**Proteome of cultured mouse skin NG2-positive pericytes treated with control siRNA [1-208 of 5012]**

Pericytes are contractile mural cells that wrap capillaries and small vessels. These NG2-positive pericytes were isolated from mouse skin, grown in culture, and transfected with a non-targeting control siRNA. Their whole-cell proteins were measured by label-free mass spectrometry.

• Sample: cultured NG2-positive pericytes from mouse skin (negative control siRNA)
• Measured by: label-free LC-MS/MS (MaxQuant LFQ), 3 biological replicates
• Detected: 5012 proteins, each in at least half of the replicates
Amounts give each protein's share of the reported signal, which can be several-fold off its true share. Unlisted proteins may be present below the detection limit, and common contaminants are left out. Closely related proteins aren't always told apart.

• Actb – Actin, cytoplasmic 1 [P60710]; 4.1%
• Vim – Vimentin [P20152]; 2.7%
• Myh9 – Myosin-9 [Q8VDD5]; 2.1%
• Anxa1 – Annexin A1 [P10107]; 1.4%
• Gapdh – Glyceraldehyde-3-phosphate dehydrogenase [P16858]; 1.2%
• Tubb4b – Tubulin beta-4B chain [P68372]; 1.2%
• Pkm – Pyruvate kinase PKM [P52480]; 1.1%
• Flna – Filamin-A [Q8BTM8]; 1.1%
• Tuba1b – Tubulin alpha-1B chain [P05213]; 1.1%
• Serpinh1 – Serpin H1 [P19324]; 0.99%
• Pgk1 – Phosphoglycerate kinase 1 [P09411]; 0.95%
• Actn1 – Alpha-actinin-1 [Q7TPR4]; 0.93%
• Flnb – Filamin-B [Q80X90]; 0.91%
• Hspa5 – Endoplasmic reticulum chaperone BiP [P20029]; 0.84%
• Eno1 – Alpha-enolase [P17182]; 0.83%
• Pdia3 – Protein disulfide-isomerase A3 [P27773]; 0.83%
• Eef1a1 – Elongation factor 1-alpha 1 [P10126]; 0.82%
• Anxa2 – Annexin A2 [P07356]; 0.79%
• P4hb – Protein disulfide-isomerase [P09103]; 0.75%
• Hspa8 – Heat shock cognate 71 kDa protein [P63017]; 0.75%
• Aldoa – Fructose-bisphosphate aldolase A [P05064]; 0.72%
• Hsp90b1 – Endoplasmin [P08113]; 0.71%
• Hsp90ab1 – Heat shock protein HSP 90-beta [P11499]; 0.67%
• Plec – Plectin [Q9QXS1]; 0.65%
• Lgals1 – Galectin-1 [P16045]; 0.59%
• Ldha – L-lactate dehydrogenase A chain [P06151]; 0.55%
• Msn – Moesin [P26041]; 0.54%
• Cltc – Clathrin heavy chain 1 [Q68FD5]; 0.52%
• Ppia – Peptidyl-prolyl cis-trans isomerase A [P17742]; 0.51%
• Sptbn1 – Spectrin beta chain, non-erythrocytic 1 [Q62261]; 0.49%
• Sptan1 – Spectrin alpha chain, non-erythrocytic 1 [P16546]; 0.47%
• Eef2 – Elongation factor 2 [P58252]; 0.47%
• Vcl – Vinculin [Q64727]; 0.46%
• Actn4 – Alpha-actinin-4 [P57780]; 0.45%
• Tln1 – Talin-1 [P26039]; 0.44%
• Cfl1 – Cofilin-1 [P18760]; 0.42%
• Calr – Calreticulin [P14211]; 0.4%
• Atp5f1b – ATP synthase F(1) complex catalytic subunit beta, mitochondrial [P56480]; 0.38%
• Prdx1 – Peroxiredoxin-1 [P35700]; 0.36%
• Flnc – Filamin-C [Q8VHX6]; 0.36%
• Lmna – Prelamin-A/C [P48678]; 0.34%
• Pgam1 – Phosphoglycerate mutase 1 [Q9DBJ1]; 0.34%
• H4c1 – Histone H4 [P62806]; 0.33%
• Iqgap1 – Ras GTPase-activating-like protein IQGAP1 [Q9JKF1]; 0.33%
• Tagln – Transgelin [P37804]; 0.32%
• Tpm1 – Tropomyosin alpha-1 chain [P58771]; 0.32%
• Prdx6 – Peroxiredoxin-6 [O08709]; 0.32%
• Nme2 – Nucleoside diphosphate kinase B [Q01768]; 0.31%
• Gsn – Gelsolin [P13020]; 0.31%
• Dync1h1 – Cytoplasmic dynein 1 heavy chain 1 [Q9JHU4]; 0.31%
• P4ha1 – Prolyl 4-hydroxylase subunit alpha-1 [Q60715]; 0.31%
• Ywhaz – 14-3-3 protein zeta/delta [P63101]; 0.29%
• Hspb1 – Heat shock protein beta-1 [P14602]; 0.29%
• Vcp – Transitional endoplasmic reticulum ATPase [Q01853]; 0.28%
• Anxa5 – Annexin A5 [P48036]; 0.27%
• Ugdh – UDP-glucose 6-dehydrogenase [O70475]; 0.27%
• Anxa6 – Annexin A6 [P14824]; 0.27%
• Gpi – Glucose-6-phosphate isomerase [P06745]; 0.27%
• Tpi1 – Triosephosphate isomerase [P17751]; 0.27%
• Isg15 – Ubiquitin-like protein ISG15 [Q64339]; 0.25%
• Ckap4 – Cytoskeleton-associated protein 4 [Q8BMK4]; 0.24%
• Akap12 – A-kinase anchor protein 12 [Q9WTQ5]; 0.24%
• Tubb5 – Tubulin beta-5 chain [P99024]; 0.22%
• Tpm4 – Tropomyosin alpha-4 chain [Q6IRU2]; 0.22%
• Gdi2 – Rab GDP dissociation inhibitor beta [Q61598]; 0.21%
• Hsp90aa1 – Heat shock protein HSP 90-alpha [P07901]; 0.21%
• Eef1g – Elongation factor 1-gamma [Q9D8N0]; 0.2%
• Canx – Calnexin [P35564]; 0.19%
• Gvin1 – Interferon-induced very large GTPase 1 [Q80SU7]; 0.19%
• Ywhae – 14-3-3 protein epsilon [P62259]; 0.19%
• Myl6 – Myosin light polypeptide 6 [Q60605]; 0.19%
• Prdx5 – Peroxiredoxin-5, mitochondrial [P99029]; 0.17%
• Cyb5r3 – NADH-cytochrome b5 reductase 3 [Q9DCN2]; 0.17%
• Hspd1 – 60 kDa heat shock protein, mitochondrial [P63038]; 0.17%
• Hnrnpa3 – Heterogeneous nuclear ribonucleoprotein A3 [Q8BG05]; 0.17%
• Atp5f1a – ATP synthase F(1) complex subunit alpha, mitochondrial [Q03265]; 0.17%
• S100a10 – Protein S100-A10 [P08207]; 0.17%
• Calm3/Calm2/Calm1/… – Calmodulin-3 [P0DP28]; 0.17%
• Myo1c – Unconventional myosin-Ic [Q9WTI7]; 0.17%
• Hist1h2bp/H2bc12/H2bc4/… – Histone H2B type 1-P [Q8CGP2]; 0.17%
• Prdx2 – Peroxiredoxin-2 [Q61171]; 0.17%
• S100a6 – Protein S100-A6 [P14069]; 0.16%
• Uba1 – Ubiquitin-like modifier-activating enzyme 1 [Q02053]; 0.16%
• Anxa3 – Annexin A3 [O35639]; 0.16%
• P4ha2 – Prolyl 4-hydroxylase subunit alpha-2 [Q60716]; 0.16%
• Eif4a1 – Eukaryotic initiation factor 4A-I [P60843]; 0.16%
• Tkt – Transketolase [P40142]; 0.16%
• Tgm2 – Protein-glutamine gamma-glutamyltransferase 2 [P21981]; 0.16%
• Pdia6 – Protein disulfide-isomerase A6 [Q922R8]; 0.16%
• Esd – S-formylglutathione hydrolase [Q9R0P3]; 0.16%
• Itgb1 – Integrin beta-1 [P09055]; 0.16%
• Wdr1 – WD repeat-containing protein 1 [O88342]; 0.16%
• Cryab – Alpha-crystallin B chain [P23927]; 0.16%
• Rtn4 – Reticulon-4 [Q99P72]; 0.15%
• Arhgdia – Rho GDP-dissociation inhibitor 1 [Q99PT1]; 0.15%
• Myl12b – Myosin regulatory light chain 12B [Q3THE2]; 0.15%
• Rnf213 – E3 ubiquitin-protein ligase RNF213 [E9Q555]; 0.15%
• Capn2 – Calpain-2 catalytic subunit [O08529]; 0.15%
• Ifit1 – Antiviral innate immune response effector IFIT1 [Q64282]; 0.15%
• Rplp2 – Large ribosomal subunit protein P2 [P99027]; 0.15%
• Rpsa – Small ribosomal subunit protein uS2 [P14206]; 0.15%
• Dpysl2 – Dihydropyrimidinase-related protein 2 [O08553]; 0.15%
• Rack1 – Small ribosomal subunit protein RACK1 [P68040]; 0.14%
• H2ac20/Hist2h2aa1 – Histone H2A type 2-C [Q64523]; 0.14%
• Ifit3 – Interferon-induced protein with tetratricopeptide repeats 3 [Q64345]; 0.14%
• Cct2 – T-complex protein 1 subunit beta [P80314]; 0.14%
• Pdia4 – Protein disulfide-isomerase A4 [P08003]; 0.14%
• Hnrnpa2b1 – Heterogeneous nuclear ribonucleoproteins A2/B1 [O88569]; 0.14%
• Ephx1 – Epoxide hydrolase 1 [Q9D379]; 0.14%
• Eprs1 – Bifunctional glutamate/proline--tRNA ligase [Q8CGC7]; 0.14%
• Hspa4 – Heat shock 70 kDa protein 4 [Q61316]; 0.14%
• Pfn1 – Profilin-1 [P62962]; 0.14%
• Rpl4 – Large ribosomal subunit protein uL4 [Q9D8E6]; 0.13%
• Rps3a – Small ribosomal subunit protein eS1 [P97351]; 0.13%
• Serpinb6 – Serpin B6 [Q60854]; 0.13%
• Cct3 – T-complex protein 1 subunit gamma [P80318]; 0.13%
• Calu – Calumenin [O35887]; 0.13%
• Pnp – Purine nucleoside phosphorylase [P23492]; 0.13%
• Aldh1a1 – Aldehyde dehydrogenase 1A1 [P24549]; 0.13%
• Mdh2 – Malate dehydrogenase, mitochondrial [P08249]; 0.13%
• Vdac1 – Non-selective voltage-gated ion channel VDAC1 [Q60932]; 0.13%
• Tubb6 – Tubulin beta-6 chain [Q922F4]; 0.13%
• Itga5 – Integrin alpha-5 [P11688]; 0.13%
• Rrbp1 – Ribosome-binding protein 1 [Q99PL5]; 0.13%
• Hspa9 – Stress-70 protein, mitochondrial [P38647]; 0.12%
• Gsto1 – Glutathione S-transferase omega-1 [O09131]; 0.12%
• Rpn1 – Dolichyl-diphosphooligosaccharide--protein glycosyltransferase subunit 1 [Q91YQ5]; 0.12%
• Ctsd – Cathepsin D [P18242]; 0.12%
• Snd1 – Staphylococcal nuclease domain-containing protein 1 [Q78PY7]; 0.12%
• Kpnb1 – Importin subunit beta-1 [P70168]; 0.12%
• Tagln2 – Transgelin-2 [Q9WVA4]; 0.12%
• Fscn1 – Fascin [Q61553]; 0.12%
• Serpinb2 – Plasminogen activator inhibitor 2, macrophage [P12388]; 0.12%
• Pgd – 6-phosphogluconate dehydrogenase, decarboxylating [Q9DCD0]; 0.12%
• Copa – Coatomer subunit alpha [Q8CIE6]; 0.12%
• Ppib – Peptidyl-prolyl cis-trans isomerase B [P24369]; 0.12%
• Hnrnpa1 – Heterogeneous nuclear ribonucleoprotein A1 [P49312]; 0.12%
• Gstp1/Gstp2 – Glutathione S-transferase P 1 [P19157]; 0.12%
• Ehd1 – EH domain-containing protein 1 [Q9WVK4]; 0.11%
• Cap1 – Adenylyl cyclase-associated protein 1 [P40124]; 0.11%
• Mif – Macrophage migration inhibitory factor [P34884]; 0.11%
• Hdlbp – Vigilin [Q8VDJ3]; 0.11%
• Clic4 – Chloride intracellular channel protein 4 [Q9QYB1]; 0.11%
• Gstm2 – Glutathione S-transferase Mu 2 [P15626]; 0.11%
• Rps3 – Small ribosomal subunit protein uS3 [P62908]; 0.11%
• Tpt1 – Translationally-controlled tumor protein [P63028]; 0.11%
• Ipo5 – Importin-5 [Q8BKC5]; 0.11%
• Pabpc1 – Polyadenylate-binding protein 1 [P29341]; 0.11%
• Cct8 – T-complex protein 1 subunit theta [P42932]; 0.11%
• Niban2 – Protein Niban 2 [Q8R1F1]; 0.11%
• Cct5 – T-complex protein 1 subunit epsilon [P80316]; 0.11%
• H6pd – GDH/6PGL endoplasmic bifunctional protein [Q8CFX1]; 0.11%
• Dstn – Destrin [Q9R0P5]; 0.11%
• Ywhag – 14-3-3 protein gamma [P61982]; 0.11%
• Plod2 – Procollagen-lysine,2-oxoglutarate 5-dioxygenase 2 [Q9R0B9]; 0.11%
• Slc25a5 – ADP/ATP translocase 2 [P51881]; 0.1%
• Txndc5 – Thioredoxin domain-containing protein 5 [Q91W90]; 0.1%
• Pls3 – Plastin-3 [Q99K51]; 0.1%
• Rplp0 – Large ribosomal subunit protein uL10 [P14869]; 0.1%
• Pebp1 – Phosphatidylethanolamine-binding protein 1 [P70296]; 0.1%
• Npm1 – Nucleophosmin [Q61937]; 0.1%
• Rpl3 – Large ribosomal subunit protein uL3 [P27659]; 0.099%
• Arf1/Arf3 – ADP-ribosylation factor 1 [P84078]; 0.099%
• Txn – Thioredoxin [P10639]; 0.099%
• Myof – Myoferlin [Q69ZN7]; 0.099%
• Stat1 – Signal transducer and activator of transcription 1 [P42225]; 0.099%
• Ganab – Neutral alpha-glucosidase AB [Q8BHN3]; 0.099%
• Cndp2 – Cytosolic non-specific dipeptidase [Q9D1A2]; 0.098%
• Nars1 – Asparagine--tRNA ligase, cytoplasmic [Q8BP47]; 0.098%
• Hyou1 – Hypoxia up-regulated protein 1 [Q9JKR6]; 0.098%
• Ncl – Nucleolin [P09405]; 0.098%
• Hnrnpk – Heterogeneous nuclear ribonucleoprotein K [P61979]; 0.098%
• Septin7 – Septin-7 [O55131]; 0.097%
• Gars1 – Glycine--tRNA ligase [Q9CZD3]; 0.097%
• Actr3 – Actin-related protein 3 [Q99JY9]; 0.097%
• Copb1 – Coatomer subunit beta [Q9JIF7]; 0.092%
• Ero1a – ERO1-like protein alpha [Q8R180]; 0.092%
• Glud1 – Glutamate dehydrogenase 1, mitochondrial [P26443]; 0.092%
• Rps4x – Small ribosomal subunit protein eS4 [P62702]; 0.091%
• Rpl17 – Large ribosomal subunit protein uL22 [Q9CPR4]; 0.09%
• Krt8 – Keratin, type II cytoskeletal 8 [P11679]; 0.088%
• Clic1 – Chloride intracellular channel protein 1 [Q9Z1Q5]; 0.088%
• Rps10 – Small ribosomal subunit protein eS10 [P63325]; 0.087%
• Ptbp1 – Polypyrimidine tract-binding protein 1 [P17225]; 0.087%
• Stip1 – Stress-induced-phosphoprotein 1 [Q60864]; 0.087%
• S100a4 – Protein S100-A4 [P07091]; 0.087%
• Cct4 – T-complex protein 1 subunit delta [P80315]; 0.085%
• Rps13 – Small ribosomal subunit protein uS15 [P62301]; 0.085%
• Rab1a – Ras-related protein Rab-1A [P62821]; 0.084%
• Fasn – Fatty acid synthase [P19096]; 0.084%
• Eif5a – Eukaryotic translation initiation factor 5A-1 [P63242]; 0.084%
• Col1a1 – Collagen alpha-1(I) chain [P11087]; 0.084%
• Plod3 – Multifunctional procollagen lysine hydroxylase and glycosyltransferase LH3 [Q9R0E1]; 0.083%
• Akr1a1 – Aldo-keto reductase family 1 member A1 [Q9JII6]; 0.082%
• Pdlim5 – PDZ and LIM domain protein 5 [Q8CI51]; 0.082%
• Ctsb – Cathepsin B [P10605]; 0.081%
• Septin2 – Septin-2 [P42208]; 0.08%
• Lrrc59 – Leucine-rich repeat-containing protein 59 [Q922Q8]; 0.08%
• Rnh1 – Ribonuclease inhibitor [Q91VI7]; 0.08%
• Rpl7a – Large ribosomal subunit protein eL8 [P12970]; 0.08%
• Tubb2a – Tubulin beta-2A chain [Q7TMM9]; 0.08%
• Cavin1 – Caveolae-associated protein 1 [O54724]; 0.079%
• Fabp5 – Fatty acid-binding protein 5 [Q05816]; 0.079%
• Capzb – F-actin-capping protein subunit beta [P47757]; 0.079%
• Tcp1 – T-complex protein 1 subunit alpha [P11983]; 0.079%
• Rpl5 – Large ribosomal subunit protein uL18 [P47962]; 0.078%
• Ran – GTP-binding nuclear protein Ran [P62827]; 0.078%
• Vdac2 – Non-selective voltage-gated ion channel VDAC2 [Q60930]; 0.078%

Cytoskeletal proteins dominate the top of the list: actin, vimentin, non-muscle myosin-9, filamins and alpha-actinin. Glycolytic enzymes and ER chaperones such as BiP, endoplasmin and protein disulfide-isomerases are also abundant, as expected for matrix-secreting mesenchymal cells in culture. Transgelin, a smooth-muscle protein typical of pericytes, is also present.